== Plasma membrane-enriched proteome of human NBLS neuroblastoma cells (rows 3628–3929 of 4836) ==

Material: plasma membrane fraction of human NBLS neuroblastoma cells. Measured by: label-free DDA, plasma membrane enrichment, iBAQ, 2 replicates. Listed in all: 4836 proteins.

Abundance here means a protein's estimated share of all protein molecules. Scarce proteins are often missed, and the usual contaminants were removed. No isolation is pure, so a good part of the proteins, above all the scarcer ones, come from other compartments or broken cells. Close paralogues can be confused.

gene	protein	share (ppm)	detected in	usual location
DGKE	Diacylglycerol kinase epsilon	4	2/2	membrane and cytoplasm
CDC42EP3	Cdc42 effector protein 3	3.9	1/2	endomembrane system and cytoplasm
UTP3	Something about silencing protein 10	3.9	2/2	nucleus and nucleolus
EXOSC9	Exosome complex component RRP45	3.9	2/2	cytoplasm and nucleus
ARFIP1	Arfaptin-1	3.9	1/2	Golgi
HIBADH	3-hydroxyisobutyrate dehydrogenase, mitochondrial	3.9	2/2	mitochondrion
FUBP3	Far upstream element-binding protein 3	3.9	2/2	nucleus
POLDIP3	Polymerase delta-interacting protein 3	3.9	2/2	nucleus and cytoplasm
PEX19	Peroxisomal biogenesis factor 19	3.9	2/2	cytoplasm and peroxisome
KCT2	Keratinocyte-associated transmembrane protein 2	3.9	2/2	membrane
PLCD1	1-phosphatidylinositol 4,5-bisphosphate phosphodiesterase delta-1	3.9	2/2	
VPS36	Vacuolar protein-sorting-associated protein 36	3.9	2/2	cytoplasm and endosome
TNS3	Tensin-3	3.9	2/2	cell junction and focal adhesion
NBEAL2	Neurobeachin-like protein 2	3.9	1/2	endoplasmic reticulum
PTPN2	Tyrosine-protein phosphatase non-receptor type 2	3.9	2/2	endoplasmic reticulum and nucleus
CHERP	Calcium homeostasis endoplasmic reticulum protein	3.9	2/2	cytoplasm and perinuclear region
SH3BP5L	SH3 domain-binding protein 5-like	3.9	1/2	
MTOR	Serine/threonine-protein kinase mTOR	3.9	2/2	lysosome and endoplasmic reticulum
AMIGO2	Amphoterin-induced protein 2	3.9	2/2	cell membrane and nucleus
PNPT1	Polyribonucleotide nucleotidyltransferase 1, mitochondrial	3.9	2/2	cytoplasm and mitochondrion
C18orf32	UPF0729 protein C18orf32	3.9	2/2	endoplasmic reticulum and lipid droplet
CPSF7	Cleavage and polyadenylation specificity factor subunit 7	3.8	2/2	nucleus and cytoplasm
SUCLA2	Succinate--CoA ligase [ADP-forming] subunit beta, mitochondrial	3.8	1/2	mitochondrion
SMARCA5	SWI/SNF-related matrix-associated actin-dependent regulator of chromatin subfamily A member 5	3.8	2/2	nucleus and chromosome
SRCIN1	SRC kinase signaling inhibitor 1	3.8	2/2	cytoplasm and cytoskeleton
SUN2	SUN domain-containing protein 2	3.8	2/2	nucleus and endosome membrane
DAZ3/DAZ2/DAZ4/…	Deleted in azoospermia protein 3	3.8	1/2	cytoplasm and nucleus
DDX49	Probable ATP-dependent RNA helicase DDX49	3.8	2/2	nucleus and nucleolus
TMEM161A	Transmembrane protein 161A	3.8	1/2	membrane
BMP8B/BMP8A	Bone morphogenetic protein 8B	3.8	2/2	secreted
ADIPOR1	Adiponectin receptor protein 1	3.8	2/2	cell membrane
GTF2B	Transcription initiation factor IIB	3.8	2/2	nucleus and chromosome
STK10	Serine/threonine-protein kinase 10	3.8	2/2	cell membrane
ATP8B2	Phospholipid-transporting ATPase ID	3.8	2/2	cell membrane and endoplasmic reticulum
ETNK1	Ethanolamine kinase 1	3.8	2/2	cytoplasm
WDR20	WD repeat-containing protein 20	3.8	2/2	cytoplasm and nucleus
NAXE	NAD(P)H-hydrate epimerase	3.8	1/2	mitochondrion and secreted
USP20	Ubiquitin carboxyl-terminal hydrolase 20	3.8	2/2	cytoplasm and endoplasmic reticulum
SHISA2	Protein shisa-2 homolog	3.8	2/2	endoplasmic reticulum
RNF114	E3 ubiquitin-protein ligase RNF114	3.7	1/2	cytoplasm and nucleus
LIG1	DNA ligase 1	3.7	2/2	nucleus
CHRM3	Muscarinic acetylcholine receptor M3	3.7	1/2	cell membrane and postsynaptic cell membrane
BOP1	Ribosome biogenesis protein BOP1	3.7	1/2	nucleus and nucleolus
STAT3	Signal transducer and activator of transcription 3	3.7	2/2	cytoplasm and nucleus
CACNB1	Voltage-dependent L-type calcium channel subunit beta-1	3.7	2/2	cell membrane and sarcolemma
TAF10	Transcription initiation factor TFIID subunit 10	3.7	1/2	nucleus
ILDR2	Immunoglobulin-like domain-containing receptor 2	3.7	1/2	endoplasmic reticulum and cell junction
GTF2E1	General transcription factor IIE subunit 1	3.7	2/2	nucleus
PNPO	Pyridoxine-5'-phosphate oxidase	3.7	1/2	
REEP3	Receptor expression-enhancing protein 3	3.7	1/2	endoplasmic reticulum
PMM2	Phosphomannomutase 2	3.7	1/2	cytoplasm
ITGB3	Integrin beta-3	3.7	2/2	cell membrane and cell projection
ADPRS	ADP-ribosylhydrolase ARH3	3.7	2/2	nucleus and cytoplasm
ABLIM1	Actin-binding LIM protein 1	3.7	2/2	cytoplasm and cytoskeleton
SGCE	Epsilon-sarcoglycan	3.7	2/2	cell membrane and sarcolemma
ORC2	Origin recognition complex subunit 2	3.7	2/2	nucleus
ADGRB3	Adhesion G protein-coupled receptor B3	3.7	2/2	cell membrane
DHDDS	Dehydrodolichyl diphosphate synthase complex subunit DHDDS	3.6	2/2	endoplasmic reticulum
GBE1	1,4-alpha-glucan-branching enzyme	3.6	2/2	
PPFIBP2	Liprin-beta-2	3.6	2/2	
TXLNA	Alpha-taxilin	3.6	2/2	
GTF2E2	Transcription initiation factor IIE subunit beta	3.6	2/2	nucleus
NPR2	Atrial natriuretic peptide receptor 2	3.6	2/2	cell membrane
RASA3	Ras GTPase-activating protein 3	3.6	2/2	cell membrane
STIM2	Stromal interaction molecule 2	3.6	2/2	endoplasmic reticulum
TRMT1L	tRNA (guanine(27)-N(2))-dimethyltransferase	3.6	2/2	nucleus and nucleolus
B4GALT1	Beta-1,4-galactosyltransferase 1	3.6	1/2	Golgi and cell membrane
PAPSS1	Bifunctional 3'-phosphoadenosine 5'-phosphosulfate synthase 1	3.6	2/2	
THOC3	THO complex subunit 3	3.6	1/2	nucleus
MEGF8	Multiple epidermal growth factor-like domains protein 8	3.6	2/2	membrane
KLHL13	Kelch-like protein 13	3.6	2/2	
MTARC1	Mitochondrial amidoxime-reducing component 1	3.6	2/2	mitochondrion and membrane
CALHM2	Calcium homeostasis modulator protein 2	3.6	2/2	cell membrane
NBAS	NBAS subunit of NRZ tethering complex	3.6	2/2	cytoplasm and endoplasmic reticulum
AKR1C1	Aldo-keto reductase family 1 member C1	3.6	2/2	cytoplasm and cytosol
PKN1	Serine/threonine-protein kinase N1	3.6	2/2	cytoplasm and nucleus
SLC27A2	Long-chain fatty acid transport protein 2	3.6	2/2	endoplasmic reticulum and peroxisome
MTA2	Metastasis-associated protein MTA2	3.6	2/2	nucleus
PPP4R3A	Serine/threonine-protein phosphatase 4 regulatory subunit 3A	3.6	2/2	cytoplasm and cytoskeleton
LTBP4	Latent-transforming growth factor beta-binding protein 4	3.6	2/2	secreted and extracellular space
MADD	MAP kinase-activating death domain protein	3.6	2/2	cell membrane and cytoplasm
RIOK1	Serine/threonine-protein kinase RIO1	3.5	1/2	cytoplasm and cytosol
GAK	Cyclin-G-associated kinase	3.5	2/2	cytoplasm and perinuclear region
USP8	Ubiquitin carboxyl-terminal hydrolase 8	3.5	2/2	cytoplasm and nucleus
FHL2	Four and a half LIM domains protein 2	3.5	2/2	cytoplasm and nucleus
BRCC3	Lys-63-specific deubiquitinase BRCC36	3.5	2/2	nucleus and cytoplasm
GCDH	Glutaryl-CoA dehydrogenase, mitochondrial	3.5	2/2	mitochondrion
OAT	Ornithine aminotransferase, mitochondrial	3.5	1/2	mitochondrion
OXCT1	Succinyl-CoA:3-ketoacid coenzyme A transferase 1, mitochondrial	3.5	2/2	mitochondrion
FRMD3	FERM domain-containing protein 3	3.5	2/2	membrane
DIS3L2	DIS3-like exonuclease 2	3.5	2/2	cytoplasm and p-body
MYLK	Myosin light chain kinase, smooth muscle	3.5	2/2	cytoplasm and cell projection
RBM4/RBM4B	RNA-binding protein 4	3.5	1/2	nucleus and nucleolus
NDUFA2	NADH dehydrogenase [ubiquinone] 1 alpha subcomplex subunit 2	3.5	1/2	mitochondrion
SEPTIN10	Septin-10	3.5	2/2	cytoplasm and cytoskeleton
PPM1F	Protein phosphatase 1F	3.5	2/2	
ALDH1B1	Aldehyde dehydrogenase X, mitochondrial	3.5	1/2	mitochondrion
TMCC1	Transmembrane and coiled-coil domains protein 1	3.5	2/2	endoplasmic reticulum
CD248	Endosialin	3.5	1/2	membrane
LRFN3	Leucine-rich repeat and fibronectin type-III domain-containing protein 3	3.5	2/2	cell membrane and cell projection
UBE2C	Ubiquitin-conjugating enzyme E2 C	3.5	1/2	
TALDO1	Transaldolase	3.5	1/2	nucleus and cytoplasm
KCNAB2	Voltage-gated potassium channel subunit beta-2	3.5	2/2	cytoplasm and membrane
PLK1	Serine/threonine-protein kinase PLK1	3.5	2/2	nucleus and chromosome
EIF2B2	Translation initiation factor eIF2B subunit beta	3.5	1/2	cytoplasm and cytosol
CPSF4	Cleavage and polyadenylation specificity factor subunit 4	3.5	2/2	nucleus
CCDC85C	Coiled-coil domain-containing protein 85C	3.5	2/2	cell junction and tight junction
DECR2	Peroxisomal 2,4-dienoyl-CoA reductase [(3E)-enoyl-CoA-producing]	3.5	1/2	peroxisome
OGA	Protein O-GlcNAcase	3.4	2/2	nucleus and cytoplasm
ARMH3	Armadillo-like helical domain-containing protein 3	3.4	2/2	Golgi and cytoplasm
VPS50	Syndetin	3.4	2/2	recycling endosome and membrane
POMGNT2	Protein O-linked-mannose beta-1,4-N-acetylglucosaminyltransferase 2	3.4	2/2	endoplasmic reticulum
CNBP	CCHC-type zinc finger nucleic acid binding protein	3.4	1/2	nucleus and cytoplasm
GLCCI1	Glucocorticoid-induced transcript 1 protein	3.4	2/2	
STC2	Stanniocalcin-2	3.4	1/2	secreted
UBE3A	Ubiquitin-protein ligase E3A	3.4	2/2	cytoplasm and nucleus
SNX19	Sorting nexin-19	3.4	2/2	early endosome membrane and cytoplasmic vesicle membrane
RPS4Y1	Small ribosomal subunit protein eS4, Y isoform 1	3.4	1/2	
LRCH2	Leucine-rich repeat and calponin homology domain-containing protein 2	3.4	2/2	
BPNT1	3'(2'),5'-bisphosphate nucleotidase 1	3.4	2/2	
RHPN2	Rhophilin-2	3.4	2/2	cytoplasm and perinuclear region
MTMR9	Myotubularin-related protein 9	3.4	2/2	cytoplasm and cell projection
DTYMK	Thymidylate kinase	3.4	2/2	
ZCCHC3	Zinc finger CCHC domain-containing protein 3	3.4	2/2	cytoplasm
COMMD10	COMM domain-containing protein 10	3.4	2/2	cytoplasm and nucleus
PMPCA	Mitochondrial-processing peptidase subunit alpha	3.4	2/2	mitochondrion
LZIC	Protein LZIC	3.4	1/2	
GTF2H4	General transcription factor IIH subunit 4	3.4	1/2	nucleus
ANO10	Anoctamin-10	3.4	2/2	cell membrane
TPPP3	Tubulin polymerization-promoting protein family member 3	3.4	1/2	cytoplasm and cytoskeleton
KLHDC8B	Kelch domain-containing protein 8B	3.4	2/2	cytoplasm and midbody
THUMPD3	tRNA (guanine(6)-N(2))-methyltransferase THUMP3	3.4	2/2	cytoplasm
TDRD3	Tudor domain-containing protein 3	3.4	2/2	cytoplasm and nucleus
EXT1	Exostosin-1	3.4	2/2	Golgi and endoplasmic reticulum
LTA4H	Leukotriene A-4 hydrolase	3.4	2/2	cytoplasm
MOSPD2	Motile sperm domain-containing protein 2	3.4	2/2	endoplasmic reticulum
TEX2	Testis-expressed protein 2	3.4	2/2	endoplasmic reticulum and nucleus
DLL3	Delta-like protein 3	3.4	2/2	membrane
VPS37A	Vacuolar protein sorting-associated protein 37A	3.4	2/2	late endosome membrane and nucleus
SPATS2L	SPATS2-like protein	3.4	2/2	cytoplasm and nucleus
TRAPPC13	Trafficking protein particle complex subunit 13	3.4	1/2	
HPF1	Histone PARylation factor 1	3.3	2/2	chromosome and nucleus
PITPNC1	Cytoplasmic phosphatidylinositol transfer protein 1	3.3	2/2	cytoplasm
SMPD4	Sphingomyelin phosphodiesterase 4	3.3	2/2	endoplasmic reticulum and Golgi
PCDHB11	Protocadherin beta-11	3.3	2/2	cell membrane
PTPN9	Tyrosine-protein phosphatase non-receptor type 9	3.3	2/2	cytoplasm
COG7	Conserved oligomeric Golgi complex subunit 7	3.3	2/2	Golgi
PPP1R2B/PPP1R2	Protein phosphatase inhibitor 2 family member B	3.3	1/2	
MRPS22	Small ribosomal subunit protein mS22	3.3	2/2	mitochondrion
SNX9	Sorting nexin-9	3.3	2/2	cytoplasmic vesicle membrane and cell membrane
NUP214	Nuclear pore complex protein Nup214	3.3	2/2	nucleus and nuclear pore complex
MVK	Mevalonate kinase	3.3	2/2	cytoplasm and peroxisome
GLS	Glutaminase kidney isoform, mitochondrial	3.3	2/2	mitochondrion and cytoplasm
GNA12	Guanine nucleotide-binding protein subunit alpha-12	3.3	2/2	cell membrane and lateral cell membrane
MBTPS1	Membrane-bound transcription factor site-1 protease	3.3	2/2	endoplasmic reticulum and Golgi
DHPS	Deoxyhypusine synthase	3.3	2/2	
TFAM	Transcription factor A, mitochondrial	3.3	1/2	mitochondrion
NT5DC1	5'-nucleotidase domain-containing protein 1	3.3	2/2	
ZC3H15	Zinc finger CCCH domain-containing protein 15	3.3	2/2	cytoplasm and nucleus
PUS7	Pseudouridylate synthase 7 homolog	3.3	2/2	nucleus
DRAP1	Dr1-associated corepressor	3.3	2/2	nucleus
ERMP1	Endoplasmic reticulum metallopeptidase 1	3.3	2/2	endoplasmic reticulum
ITGA11	Integrin alpha-11	3.3	2/2	membrane
LRRFIP2	Leucine-rich repeat flightless-interacting protein 2	3.2	2/2	
HGFAC	Hepatocyte growth factor activator serine protease	3.2	2/2	secreted
ARFGAP1	ADP-ribosylation factor GTPase-activating protein 1	3.2	1/2	cytoplasm and Golgi
UBE2O	(E3-independent) E2 ubiquitin-conjugating enzyme	3.2	2/2	cytoplasm and nucleus
RAMAC	RNA guanine-N7 methyltransferase activating subunit	3.2	1/2	nucleus
TTC13	Tetratricopeptide repeat protein 13	3.2	2/2	
CRACD	Capping protein-inhibiting regulator of actin dynamics	3.2	2/2	cytoplasm and cytosol
MAPK9	Mitogen-activated protein kinase 9	3.2	2/2	cytoplasm and nucleus
GPSM1	G-protein-signaling modulator 1	3.2	2/2	cytoplasm and cytosol
MRPL19	Large ribosomal subunit protein bL19m	3.2	1/2	mitochondrion
ST3GAL2	CMP-N-acetylneuraminate-beta-galactosamide-alpha-2,3-sialyltransferase 2	3.2	2/2	Golgi and secreted
FRYL	Protein furry homolog-like	3.2	2/2	
PXN	Paxillin	3.2	2/2	cytoplasm and cytoskeleton
DDX46	Probable ATP-dependent RNA helicase DDX46	3.2	2/2	nucleus and cajal body
CTPS2	CTP synthase 2	3.2	2/2	
IRF3	Interferon regulatory factor 3	3.2	1/2	cytoplasm and nucleus
AFTPH	Aftiphilin	3.2	2/2	cytoplasm and perinuclear region
GAB2	GRB2-associated-binding protein 2	3.2	2/2	cytoplasm and cell membrane
PRPF38A	Pre-mRNA-splicing factor 38A	3.2	2/2	nucleus
ARIH1	E3 ubiquitin-protein ligase ARIH1	3.2	2/2	cytoplasm and nucleus
LRRC40	Leucine-rich repeat-containing protein 40	3.2	2/2	
TAMM41	Phosphatidate cytidylyltransferase, mitochondrial	3.2	2/2	mitochondrion
ROCK2	Rho-associated protein kinase 2	3.2	2/2	cytoplasm and cell membrane
TAOK2	Serine/threonine-protein kinase TAO2	3.1	2/2	cytoplasmic vesicle membrane and cytoplasm
SLC29A1	Equilibrative nucleoside transporter 1	3.1	2/2	basolateral cell membrane and apical cell membrane
HSPA12A	Heat shock 70 kDa protein 12A	3.1	2/2	cytoplasm and nucleus
CLUH	Clustered mitochondria protein homolog	3.1	2/2	cytoplasm and cytoplasmic granule
LRP4	Low-density lipoprotein receptor-related protein 4	3.1	2/2	cell membrane
UBQLN4	Ubiquilin-4	3.1	1/2	nucleus and cytoplasm
BMPR1B	Bone morphogenetic protein receptor type-1B	3.1	2/2	cell membrane
SART3	Spliceosome associated factor 3, U4/U6 recycling protein	3.1	2/2	nucleus and nucleoplasm
USP11	Ubiquitin carboxyl-terminal hydrolase 11	3.1	2/2	nucleus and cytoplasm
IARS2	Isoleucine--tRNA ligase, mitochondrial	3.1	1/2	mitochondrion
EIF2B3	Translation initiation factor eIF2B subunit gamma	3.1	2/2	cytoplasm and cytosol
ELP2	Elongator complex protein 2	3.1	2/2	cytoplasm and nucleus
RMC1	Regulator of MON1-CCZ1 complex	3.1	2/2	lysosome and late endosome membrane
SUPT5H	Transcription elongation factor SPT5	3.1	2/2	nucleus
MIEF1	Mitochondrial dynamics protein MIEF1	3.1	2/2	mitochondrion
NRDC	Nardilysin	3.1	2/2	mitochondrion and cell projection
CTBP1	C-terminal-binding protein 1	3.1	2/2	cytoplasm and nucleus
RIPOR1	Rho family-interacting cell polarization regulator 1	3.1	2/2	cytoplasm and Golgi
PRRC2C	Protein PRRC2C	3.1	2/2	cytoplasm and stress granule
ZNF24	Zinc finger protein 24	3.1	2/2	nucleus
DIPK1B	Divergent protein kinase domain 1B	3.1	1/2	endoplasmic reticulum
VSTM2L	V-set and transmembrane domain-containing protein 2-like protein	3.1	1/2	
SIN3A	Paired amphipathic helix protein Sin3a	3.1	2/2	nucleus and nucleolus
MAGEA1	Melanoma-associated antigen 1	3.1	2/2	cytoplasm and nucleus
EPHB3	Ephrin type-B receptor 3	3.1	2/2	cell membrane and cell projection
RNF214	RING finger protein 214	3.1	1/2	
CCDC25	Coiled-coil domain-containing protein 25	3.1	1/2	cell membrane and endomembrane system
COG4	Conserved oligomeric Golgi complex subunit 4	3.1	2/2	cytoplasm and cytosol
RELCH	RAB11-binding protein RELCH	3.1	2/2	recycling endosome and Golgi
PLRG1	Pleiotropic regulator 1	3.1	2/2	nucleus
ABRAXAS2	BRISC complex subunit Abraxas 2	3	2/2	cytoplasm and nucleus
DDX47	Probable ATP-dependent RNA helicase DDX47	3	1/2	nucleus and nucleolus
TSR1	Pre-rRNA-processing protein TSR1 homolog	3	2/2	nucleus and nucleolus
HEG1	Protein HEG homolog 1	3	2/2	cell membrane and cell junction
VAV2	Guanine nucleotide exchange factor VAV2	3	2/2	
SLC6A17	Sodium-dependent neutral amino acid transporter SLC6A17	3	2/2	cytoplasmic vesicle and secretory vesicle
SCN7A	Sodium channel protein type 7 subunit alpha	3	2/2	cell membrane
PRPS2	Ribose-phosphate pyrophosphokinase 2	3	1/2	
BABAM1	BRISC and BRCA1-A complex member 1	3	1/2	cytoplasm and nucleus
SLC66A2	Solute carrier family 66 member 2	3	2/2	membrane
RNF130	E3 ubiquitin-protein ligase RNF130	3	2/2	membrane and cytoplasm
FAM171A1	Protein FAM171A1	3	2/2	cell membrane
KCNIP4	Kv channel-interacting protein 4	3	1/2	cell membrane and cytoplasm
SRPK2	SRSF protein kinase 2	3	2/2	cytoplasm and nucleus
ERC1	ELKS/Rab6-interacting/CAST family member 1	3	2/2	cytoplasm and cytoskeleton
AKAP8	A-kinase anchor protein 8	3	1/2	nucleus and nucleolus
SLC7A4	Cationic amino acid transporter 4	3	1/2	membrane
LZTS1	Leucine zipper putative tumor suppressor 1	2.9	2/2	cytoplasm and cell membrane
DDX42	ATP-dependent RNA helicase DDX42	2.9	1/2	cytoplasm and nucleus
ASRGL1	Isoaspartyl peptidase/L-asparaginase	2.9	1/2	cytoplasm
MRPL53	Large ribosomal subunit protein mL53	2.9	1/2	mitochondrion
HERC2	E3 ubiquitin-protein ligase HERC2	2.9	2/2	cytoplasm and cytoskeleton
RTTN	Rotatin	2.9	2/2	cytoplasm and cytoskeleton
COG3	Conserved oligomeric Golgi complex subunit 3	2.9	2/2	Golgi
PAQR8	Membrane progestin receptor beta	2.9	1/2	cell membrane
SGMS1	Phosphatidylcholine:ceramide cholinephosphotransferase 1	2.9	2/2	Golgi
PCDHGB5	Protocadherin gamma-B5	2.9	2/2	cell membrane
CDK4	Cyclin-dependent kinase 4	2.9	1/2	cytoplasm and nucleus
DIP2B	Disco-interacting protein 2 homolog B	2.9	2/2	cell projection and dendrite
HGF	Hepatocyte growth factor	2.9	2/2	
EXOC3	Exocyst complex component 3	2.9	2/2	cytoplasm and perinuclear region
NECAB3	N-terminal EF-hand calcium-binding protein 3	2.9	1/2	Golgi
SYT3	Synaptotagmin-3	2.9	2/2	cell membrane and cytoplasmic vesicle
COG8	Conserved oligomeric Golgi complex subunit 8	2.9	2/2	Golgi
P4HTM	Transmembrane prolyl 4-hydroxylase	2.9	1/2	endoplasmic reticulum
NRP2	Neuropilin-2	2.9	2/2	membrane and secreted
SNX18	Sorting nexin-18	2.9	2/2	endomembrane system and endosome membrane
ARL6IP4	ADP-ribosylation factor-like protein 6-interacting protein 4	2.9	1/2	nucleus and nucleolus
PUS1	Pseudouridylate synthase 1 homolog	2.9	2/2	mitochondrion and nucleus
GLB1L2	Beta-galactosidase-1-like protein 2	2.9	2/2	secreted
NEK9	Serine/threonine-protein kinase Nek9	2.8	2/2	cytoplasm and nucleus
CUL4B	Cullin-4B	2.8	2/2	cytoplasm and nucleus
CNTNAP2	Contactin-associated protein-like 2	2.8	1/2	membrane and cell projection
DNAJC8	DnaJ homolog subfamily C member 8	2.8	1/2	nucleus
TSKU	Tsukushi	2.8	1/2	secreted
PDZD8	PDZ domain-containing protein 8	2.8	2/2	endoplasmic reticulum
RBM12	RNA-binding protein 12	2.8	1/2	nucleus
RBM25	RNA-binding protein 25	2.8	2/2	nucleus and cytoplasm
ATP8A2	Phospholipid-transporting ATPase IB	2.8	2/2	membrane and Golgi
GMPPA	Mannose-1-phosphate guanylyltransferase regulatory subunit alpha	2.8	2/2	cytoplasm
MRPL30	Large ribosomal subunit protein uL30m	2.8	2/2	mitochondrion
TBC1D15	TBC1 domain family member 15	2.8	2/2	cytoplasm
AKTIP	AKT-interacting protein	2.8	1/2	cytoplasm and cell membrane
NEBL	Nebulette	2.8	2/2	cytoplasm
INTS4	Integrator complex subunit 4	2.8	1/2	nucleus and cytoplasm
SAP18	Histone deacetylase complex subunit SAP18	2.8	1/2	nucleus and cytoplasm
ACVR2B	Activin receptor type-2B	2.8	1/2	cell membrane
SH3PXD2B	SH3 and PX domain-containing protein 2B	2.8	2/2	cytoplasm and cell projection
GLMN	Glomulin	2.8	2/2	
SLC35E2B/SLC35E2A	Solute carrier family 35 member E2B	2.8	1/2	membrane
SFXN4	Sideroflexin-4	2.8	1/2	mitochondrion
SMARCA4	SWI/SNF-related matrix-associated actin-dependent regulator of chromatin subfamily A member 4	2.8	2/2	nucleus
MRPL9	Large ribosomal subunit protein bL9m	2.8	1/2	mitochondrion
AKT1	RAC-alpha serine/threonine-protein kinase	2.8	2/2	cytoplasm and nucleus
ELOA	Elongin-A	2.8	2/2	nucleus
CARMIL2	Capping protein, Arp2/3 and myosin-I linker protein 2	2.8	2/2	cytoplasm and cytoskeleton
HCFC1	Host cell factor 1	2.8	2/2	cytoplasm and nucleus
SPG7	Mitochondrial inner membrane m-AAA protease component paraplegin	2.8	2/2	mitochondrion
PRCC	Proline-rich protein PRCC	2.8	2/2	nucleus
ANXA11	Annexin A11	2.7	1/2	cytoplasm and melanosome
EXD2	Exonuclease 3'-5' domain-containing protein 2	2.7	2/2	mitochondrion and nucleus
MPP1	55 kDa erythrocyte membrane protein	2.7	1/2	cell membrane and cell projection
DCBLD2	Discoidin, CUB and LCCL domain-containing protein 2	2.7	1/2	membrane
SDK1	Protein sidekick-1	2.7	2/2	cell membrane and synapse
USP10	Ubiquitin carboxyl-terminal hydrolase 10	2.7	2/2	cytoplasm and nucleus
SIPA1L2	Signal-induced proliferation-associated 1-like protein 2	2.7	2/2	
SIKE1	Suppressor of IKBKE 1	2.7	2/2	cytoplasm
GNPTAB	N-acetylglucosamine-1-phosphotransferase subunits alpha/beta	2.7	2/2	Golgi
NHLRC2	NHL repeat-containing protein 2	2.7	2/2	cytoplasm and cytosol
BSDC1	BSD domain-containing protein 1	2.7	1/2	
PDK1	[Pyruvate dehydrogenase (acetyl-transferring)] kinase isozyme 1, mitochondrial	2.7	2/2	mitochondrion
FAS	Tumor necrosis factor receptor superfamily member 6	2.7	2/2	cell membrane and membrane raft
REPS1	RalBP1-associated Eps domain-containing protein 1	2.7	2/2	membrane and clathrin-coated pit
VPS39	Vam6/Vps39-like protein	2.7	2/2	cytoplasm and lysosome
MED16	Mediator of RNA polymerase II transcription subunit 16	2.7	1/2	nucleus
MRPL18	Large ribosomal subunit protein uL18m	2.7	1/2	mitochondrion